# ADP ribosylation factor interacting protein 1 (ARFIP1) in Canis lupus

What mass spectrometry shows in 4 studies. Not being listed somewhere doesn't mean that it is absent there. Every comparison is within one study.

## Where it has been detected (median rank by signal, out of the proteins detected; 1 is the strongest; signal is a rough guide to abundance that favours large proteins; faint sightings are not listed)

* mammary tumor | #1000 of 2000 (1 study)
* endothelial colony-forming cells | #2000 of 7200 (1 study)

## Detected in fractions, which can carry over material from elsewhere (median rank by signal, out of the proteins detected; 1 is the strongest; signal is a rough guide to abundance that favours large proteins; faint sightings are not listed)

* dog uterine stromal cells, extracellular vesicles | #620 of 2200 (1 study)
* distal colon, mucus | #950 of 3600 (1 study)
* proximal colon, mucus | #900 of 3200 (1 study)